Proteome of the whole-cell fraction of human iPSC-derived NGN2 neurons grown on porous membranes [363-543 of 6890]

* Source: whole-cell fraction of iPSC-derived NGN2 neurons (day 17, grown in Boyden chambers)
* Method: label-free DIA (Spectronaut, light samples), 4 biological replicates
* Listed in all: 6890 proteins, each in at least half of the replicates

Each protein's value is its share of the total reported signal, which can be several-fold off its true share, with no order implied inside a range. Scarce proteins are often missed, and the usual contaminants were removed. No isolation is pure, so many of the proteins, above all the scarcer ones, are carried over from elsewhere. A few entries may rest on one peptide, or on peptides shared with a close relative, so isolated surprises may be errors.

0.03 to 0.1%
AARS1 (Alanine--tRNA ligase, cytoplasmic) [P49588]: usual location: cytoplasm and nucleus; ACAT2 (Acetyl-CoA acetyltransferase, cytosolic) [Q9BWD1]: usual location: cytoplasm and cytosol; ACP1 (Low molecular weight phosphotyrosine protein phosphatase) [P24666]: usual location: cytoplasm; ACTN4 (Alpha-actinin-4) [O43707]: usual location: nucleus and cytoplasm; ACTR1A (Alpha-centractin) [P61163]: usual location: cytoplasm and cytoskeleton; AK1 (Adenylate kinase isoenzyme 1) [P00568]: usual location: cytoplasm; ALDH7A1 (Alpha-aminoadipic semialdehyde dehydrogenase) [P49419]: usual location: cytoplasm and cytosol; AP1B1 (AP-1 complex subunit beta-1) [Q10567]: usual location: Golgi and cytoplasmic vesicle; AP2A1 (AP-2 complex subunit alpha-1) [O95782]: usual location: cell membrane and membrane; AP2A2 (AP-2 complex subunit alpha-2) [O94973]: usual location: cell membrane and membrane; AP2M1 (AP-2 complex subunit mu) [Q96CW1]: usual location: cell membrane and membrane; ARF4 (ADP-ribosylation factor 4) [P18085]: usual location: Golgi and membrane; ARL3 (ADP-ribosylation factor-like protein 3) [P36405]: usual location: Golgi and cytoplasm; ARL8B (ADP-ribosylation factor-like protein 8B) [Q9NVJ2]: usual location: late endosome membrane and lysosome; ATIC (Bifunctional purine biosynthesis protein ATIC) [P31939]: usual location: cytoplasm and cytosol; ATP5MK (ATP synthase F(0) complex subunit k, mitochondrial) [Q96IX5]: usual location: mitochondrion; ATP5PB (ATP synthase peripheral stalk subunit b, mitochondrial) [P24539]: usual location: mitochondrion; ATP6V0A1 (V-type proton ATPase 116 kDa subunit a 1) [Q93050]: usual location: cytoplasmic vesicle and clathrin-coated vesicle membrane; ATP6V1B2 (V-type proton ATPase subunit B, brain isoform) [P21281]: usual location: apical cell membrane and melanosome; BLMH (Bleomycin hydrolase) [Q13867]: usual location: cytoplasm and cytoplasmic granule; CAD (Multifunctional protein CAD) [P27708]: usual location: cytoplasm and nucleus; CALM1/CALM2/CALM3 (Calmodulin-1) [P0DP23]: usual location: cytoplasm and cytoskeleton; CAPZA1 (F-actin-capping protein subunit alpha-1) [P52907]: usual location: cytoplasm and cytoskeleton; CARS1 (Cysteine--tRNA ligase, cytoplasmic) [P49589]: usual location: cytoplasm; CCT4 (T-complex protein 1 subunit delta) [P50991]: usual location: cytoplasm and melanosome; CEP135 (Centrosomal protein of 135 kDa) [Q66GS9]: usual location: cytoplasm and cytoskeleton; CGGBP1 (CGG triplet repeat-binding protein 1) [Q9UFW8]: usual location: nucleus; CMPK1 (UMP-CMP kinase) [P30085]: usual location: nucleus and cytoplasm; COX4I1 (Cytochrome c oxidase subunit 4 isoform 1, mitochondrial) [P13073]: usual location: mitochondrion; CROCC2 (Ciliary rootlet coiled-coil protein 2) [H7BZ55].
CSE1L (Exportin-2) [P55060]: usual location: cytoplasm and nucleus; CTBP1 (C-terminal-binding protein 1) [Q13363]: usual location: cytoplasm and nucleus; CTNNA1 (Catenin alpha-1) [P35221]: usual location: cytoplasm and cytoskeleton; CXADR (Coxsackievirus and adenovirus receptor) [P78310]: usual location: cell membrane and basolateral cell membrane; DCLK1 (Serine/threonine-protein kinase DCLK1) [O15075]; DDAH1 (N(G),N(G)-dimethylarginine dimethylaminohydrolase 1) [O94760]; DDB1 (DNA damage-binding protein 1) [Q16531]: usual location: cytoplasm and nucleus; DDX1 (ATP-dependent RNA helicase DDX1) [Q92499]: usual location: nucleus and cytoplasm; DDX6 (Probable ATP-dependent RNA helicase DDX6) [P26196]: usual location: cytoplasm and p-body; DHX30 (ATP-dependent RNA helicase DHX30) [Q7L2E3]: usual location: cytoplasm and mitochondrion; EEF1D (Elongation factor 1-delta) [P29692]: usual location: nucleus; EIF3A (Eukaryotic translation initiation factor 3 subunit A) [Q14152]: usual location: cytoplasm; EIF3B (Eukaryotic translation initiation factor 3 subunit B) [P55884]: usual location: cytoplasm and stress granule; EIF3L (Eukaryotic translation initiation factor 3 subunit L) [Q9Y262]: usual location: cytoplasm; EIF4A3 (Eukaryotic initiation factor 4A-III) [P38919]: usual location: nucleus and cytoplasm; ERP29 (Endoplasmic reticulum resident protein 29) [P30040]: usual location: endoplasmic reticulum and melanosome; GAA (Lysosomal alpha-glucosidase) [P10253]: usual location: lysosome; GET3 (ATPase GET3) [O43681]: usual location: cytoplasm and endoplasmic reticulum; GLOD4 (Glyoxalase domain-containing protein 4) [Q9HC38]: usual location: mitochondrion; GLUD1 (Glutamate dehydrogenase 1, mitochondrial) [P00367]: usual location: mitochondrion and endoplasmic reticulum; GNA11 (Guanine nucleotide-binding protein subunit alpha-11) [P29992]: usual location: cell membrane and cytoplasm; GNAQ (Guanine nucleotide-binding protein G(q) subunit alpha) [P50148]: usual location: cell membrane and Golgi; GPI (Glucose-6-phosphate isomerase) [P06744]: usual location: cytoplasm and secreted; HACD3 (Very-long-chain (3R)-3-hydroxyacyl-CoA dehydratase 3) [Q9P035]: usual location: endoplasmic reticulum; HDGF (Hepatoma-derived growth factor) [P51858]: usual location: nucleus and cytoplasm; HNRNPA0 (Heterogeneous nuclear ribonucleoprotein A0) [Q13151]: usual location: nucleus; HNRNPUL2 (Heterogeneous nuclear ribonucleoprotein U-like protein 2) [Q1KMD3]: usual location: nucleus; IGF2BP2 (Insulin-like growth factor 2 mRNA-binding protein 2) [Q9Y6M1]: usual location: nucleus and cytoplasm; IMMT (MICOS complex subunit MIC60) [Q16891]: usual location: mitochondrion; IMPDH2 (Inosine-5'-monophosphate dehydrogenase 2) [P12268]: usual location: cytoplasm and nucleus.
KARS1 (Lysine--tRNA ligase) [Q15046]: usual location: cytoplasm and cytosol; KLC1 (Kinesin light chain 1) [Q07866]: usual location: cell projection and growth cone; L1CAM (Neural cell adhesion molecule L1) [P32004]: usual location: cell membrane and cell projection; LAMP1 (Lysosome-associated membrane glycoprotein 1) [P11279]: usual location: lysosome and endosome membrane; LAMP2 (Lysosome-associated membrane glycoprotein 2) [P13473]: usual location: lysosome and endosome membrane; LRRC47 (Leucine-rich repeat-containing protein 47) [Q8N1G4]; LSM3 (U6 snRNA-associated Sm-like protein LSm3) [P62310]: usual location: nucleus; LSM8 (U6 snRNA-associated Sm-like protein LSm8) [O95777]: usual location: nucleus; LSS (Lanosterol synthase) [P48449]: usual location: endoplasmic reticulum; MPP2 (MAGUK p55 subfamily member 2) [Q14168]: usual location: cytoplasm and cytoskeleton; MRTO4 (mRNA turnover protein 4 homolog) [Q9UKD2]: usual location: nucleus and nucleolus; MT-ND3 (NADH-ubiquinone oxidoreductase chain 3) [P03897]: usual location: mitochondrion; MTCH2 (Mitochondrial carrier homolog 2) [Q9Y6C9]: usual location: mitochondrion; MYG1 (MYG1 exonuclease) [Q9HB07]: usual location: nucleus and nucleoplasm; MYO5A (Unconventional myosin-Va) [Q9Y4I1]; NAP1L4 (Nucleosome assembly protein 1-like 4) [Q99733]: usual location: nucleus and cytoplasm; NCAM1 (Neural cell adhesion molecule 1) [P13591]: usual location: cell membrane and secreted; NDUFA13 (NADH dehydrogenase [ubiquinone] 1 alpha subcomplex subunit 13) [Q9P0J0]: usual location: mitochondrion and nucleus; NDUFA9 (NADH dehydrogenase [ubiquinone] 1 alpha subcomplex subunit 9, mitochondrial) [Q16795]: usual location: mitochondrion; NDUFB10 (NADH dehydrogenase [ubiquinone] 1 beta subcomplex subunit 10) [O96000]: usual location: mitochondrion; NDUFS1 (NADH-ubiquinone oxidoreductase 75 kDa subunit, mitochondrial) [P28331]: usual location: mitochondrion; NDUFS2 (NADH dehydrogenase [ubiquinone] iron-sulfur protein 2, mitochondrial) [O75306]: usual location: mitochondrion; NDUFS3 (NADH dehydrogenase [ubiquinone] iron-sulfur protein 3, mitochondrial) [O75489]: usual location: mitochondrion; NNT (NAD(P) transhydrogenase, mitochondrial) [Q13423]: usual location: mitochondrion; OAT (Ornithine aminotransferase, mitochondrial) [P04181]: usual location: mitochondrion; OLA1 (Obg-like ATPase 1) [Q9NTK5]: usual location: cytoplasm and nucleus; OTUB1 (Ubiquitin thioesterase OTUB1) [Q96FW1]: usual location: cytoplasm; P3H3 (Prolyl 3-hydroxylase 3) [Q8IVL6]: usual location: endoplasmic reticulum; PA2G4 (Proliferation-associated protein 2G4) [Q9UQ80]: usual location: cytoplasm and nucleus; PAFAH1B2 (Platelet-activating factor acetylhydrolase IB subunit alpha2) [P68402]: usual location: cytoplasm.
PAICS (Bifunctional phosphoribosylaminoimidazole carboxylase/phosphoribosylaminoimidazole succinocarboxamide synthetase) [P22234]; PDAP1 (28 kDa heat- and acid-stable phosphoprotein) [Q13442]; PGD (6-phosphogluconate dehydrogenase, decarboxylating) [P52209]: usual location: cytoplasm; PGLS (6-phosphogluconolactonase) [O95336]: usual location: cytoplasm; PKN3 (Serine/threonine-protein kinase N3) [Q6P5Z2]: usual location: nucleus and cytoplasm; PPA1 (Inorganic pyrophosphatase) [Q15181]: usual location: cytoplasm; PPP1CA (Serine/threonine-protein phosphatase PP1-alpha catalytic subunit) [P62136]: usual location: cytoplasm and nucleus; PPP1CC (Serine/threonine-protein phosphatase PP1-gamma catalytic subunit) [P36873]: usual location: cytoplasm and nucleus; PRAF2 (PRA1 family protein 2) [O60831]: usual location: endosome membrane; PREP (Prolyl endopeptidase) [P48147]: usual location: cytoplasm; PRKCSH (Glucosidase 2 subunit beta) [P14314]: usual location: endoplasmic reticulum; PRKDC (DNA-dependent protein kinase catalytic subunit) [P78527]: usual location: nucleus and nucleolus; PRKRA (Interferon-inducible double-stranded RNA-dependent protein kinase activator A) [O75569]: usual location: cytoplasm and perinuclear region; PSMB1 (Proteasome subunit beta type-1) [P20618]: usual location: cytoplasm and nucleus; PSMB6 (Proteasome subunit beta type-6) [P28072]: usual location: cytoplasm and nucleus; PSMC1 (26S proteasome regulatory subunit 4) [P62191]: usual location: cytoplasm and nucleus; PSMC6 (26S proteasome regulatory subunit 10B) [P62333]: usual location: cytoplasm and nucleus; PSMD1 (26S proteasome non-ATPase regulatory subunit 1) [Q99460]; PSMD2 (26S proteasome non-ATPase regulatory subunit 2) [Q13200]; PSMD6 (26S proteasome non-ATPase regulatory subunit 6) [Q15008]; RAB14 (Ras-related protein Rab-14) [P61106]: usual location: recycling endosome and early endosome membrane; RAB5B (Ras-related protein Rab-5B) [P61020]: usual location: cell membrane and early endosome membrane; RAB6A (Ras-related protein Rab-6A) [P20340]: usual location: Golgi and cytoplasmic vesicle; RBBP4 (Histone-binding protein RBBP4) [Q09028]: usual location: nucleus and chromosome; RBM3 (RNA-binding protein 3) [P98179]: usual location: nucleus and cytoplasm; RPL10A (Large ribosomal subunit protein uL1) [P62906]: usual location: cytoplasm; RPL15 (Large ribosomal subunit protein eL15) [P61313]: usual location: cytoplasm; RPL17 (Large ribosomal subunit protein uL22) [P18621]: usual location: cytoplasm; RPL38 (Large ribosomal subunit protein eL38) [P63173]: usual location: cytoplasm; RPL5 (Large ribosomal subunit protein uL18) [P46777]: usual location: cytoplasm and nucleus.
RPLP0 (Large ribosomal subunit protein uL10) [P05388]: usual location: nucleus and cytoplasm; RPN2 (Dolichyl-diphosphooligosaccharide--protein glycosyltransferase subunit 2) [P04844]: usual location: endoplasmic reticulum; RPS17 (Small ribosomal subunit protein eS17) [P08708]: usual location: cytoplasm and nucleus; RPS23 (Small ribosomal subunit protein uS12) [P62266]: usual location: cytoplasm and cytosol; RUFY3 (Protein RUFY3) [Q7L099]: usual location: cytoplasm and endomembrane system; RUVBL1 (RuvB-like 1) [Q9Y265]: usual location: nucleus and nucleoplasm; SAMM50 (Sorting and assembly machinery component 50 homolog) [Q9Y512]: usual location: mitochondrion and cytoplasm; SARNP (SAP domain-containing ribonucleoprotein) [P82979]: usual location: nucleus; SCD5 (Stearoyl-CoA desaturase 5) [Q86SK9]: usual location: endoplasmic reticulum; SEPTIN7 (Septin-7) [Q16181]: usual location: cytoplasm and chromosome; SFXN1 (Sideroflexin-1) [Q9H9B4]: usual location: mitochondrion; SFXN3 (Sideroflexin-3) [Q9BWM7]: usual location: mitochondrion; SHMT2 (Serine hydroxymethyltransferase, mitochondrial) [P34897]: usual location: mitochondrion and cytoplasm; SLC25A6 (ADP/ATP translocase 3) [P12236]: usual location: mitochondrion and membrane; SLC2A1 (Solute carrier family 2, facilitated glucose transporter member 1) [P11166]: usual location: cell membrane and melanosome; SMN1 (Survival motor neuron protein) [Q16637]: usual location: nucleus and gem; SNCG (Gamma-synuclein) [O76070]: usual location: cytoplasm and perinuclear region; SND1 (Staphylococcal nuclease domain-containing protein 1) [Q7KZF4]: usual location: cytoplasm and nucleus; SNU13 (NHP2-like protein 1) [P55769]: usual location: nucleus and nucleolus; SRP14 (Signal recognition particle 14 kDa protein) [P37108]: usual location: cytoplasm; SSB (Lupus La protein) [P05455]: usual location: nucleus; STX1B (Syntaxin-1B) [P61266]: usual location: membrane and nucleus; TARS1 (Threonine--tRNA ligase 1, cytoplasmic) [P26639]: usual location: cytoplasm; TMED10 (Transmembrane emp24 domain-containing protein 10) [P49755]: usual location: endoplasmic reticulum and Golgi; TMEM205 (Transmembrane protein 205) [Q6UW68]: usual location: membrane; TOMM22 (Mitochondrial import receptor subunit TOM22 homolog) [Q9NS69]: usual location: mitochondrion; TPM3 (Tropomyosin alpha-3 chain) [P06753]: usual location: cytoplasm and cytoskeleton; TRAP1 (Heat shock protein 75 kDa, mitochondrial) [Q12931]: usual location: mitochondrion; TUBE1 (Tubulin epsilon chain) [Q9UJT0]: usual location: cytoplasm and cytoskeleton; UBE2L3 (Ubiquitin-conjugating enzyme E2 L3) [P68036]: usual location: nucleus and cytoplasm.
UGGT1 (UDP-glucose:glycoprotein glucosyltransferase 1) [Q9NYU2]: usual location: endoplasmic reticulum; UQCRC2 (Cytochrome b-c1 complex subunit 2, mitochondrial) [P22695]: usual location: mitochondrion; USP14 (Ubiquitin carboxyl-terminal hydrolase 14) [P54578]: usual location: cytoplasm and cell membrane; VPS35 (Vacuolar protein sorting-associated protein 35) [Q96QK1]: usual location: cytoplasm and membrane; YARS1 (Tyrosine--tRNA ligase, cytoplasmic) [P54577]: usual location: cytoplasm and nucleus; YBX1 (Y-box-binding protein 1) [P67809]: usual location: cytoplasm and nucleus.

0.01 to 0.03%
APMAP (Adipocyte plasma membrane-associated protein) [Q9HDC9]: usual location: membrane; APRT (Adenine phosphoribosyltransferase) [P07741]: usual location: cytoplasm; CACNA2D1 (Voltage-dependent calcium channel subunit alpha-2/delta-1) [P54289]: usual location: membrane and cell membrane; COPA (Coatomer subunit alpha) [P53621]: usual location: cytoplasm and Golgi; CSNK2A1 (Casein kinase II subunit alpha) [P68400]: usual location: nucleus; CYCS (Cytochrome c) [P99999]: usual location: mitochondrion; EIF4G2 (Eukaryotic translation initiation factor 4 gamma 2) [P78344]; ETF1 (Eukaryotic peptide chain release factor subunit 1) [P62495]: usual location: cytoplasm; FABP5 (Fatty acid-binding protein 5) [Q01469]: usual location: cytoplasm and nucleus; GARS1 (Glycine--tRNA ligase) [P41250]: usual location: cytoplasm and cell projection; IARS2 (Isoleucine--tRNA ligase, mitochondrial) [Q9NSE4]: usual location: mitochondrion; ISYNA1 (Inositol-3-phosphate synthase 1) [Q9NPH2]: usual location: cytoplasm; NDUFV1 (NADH dehydrogenase [ubiquinone] flavoprotein 1, mitochondrial) [P49821]: usual location: mitochondrion; PSMA2 (Proteasome subunit alpha type-2) [P25787]: usual location: cytoplasm and nucleus.
PSMA6 (Proteasome subunit alpha type-6) [P60900]: usual location: cytoplasm and nucleus; PSMD11 (26S proteasome non-ATPase regulatory subunit 11) [O00231]: usual location: nucleus and cytoplasm; RALY (RNA-binding protein Raly) [Q9UKM9]: usual location: nucleus; RBM8A (RNA-binding protein 8A) [Q9Y5S9]: usual location: nucleus and cytoplasm; RECQL4 (ATP-dependent DNA helicase Q4) [O94761]: usual location: cytoplasm and nucleus; RPL7A (Large ribosomal subunit protein eL8) [P62424]: usual location: cytoplasm; SNX12 (Sorting nexin-12) [Q9UMY4]: usual location: membrane; SSR3 (Translocon-associated protein subunit gamma) [Q9UNL2]: usual location: endoplasmic reticulum; SYP (Synaptophysin) [P08247]: usual location: cytoplasmic vesicle and secretory vesicle; TM9SF2 (Transmembrane 9 superfamily member 2) [Q99805]: usual location: endosome membrane and Golgi; TUBA4A (Tubulin alpha-4A chain) [P68366]: usual location: cytoplasm and cytoskeleton.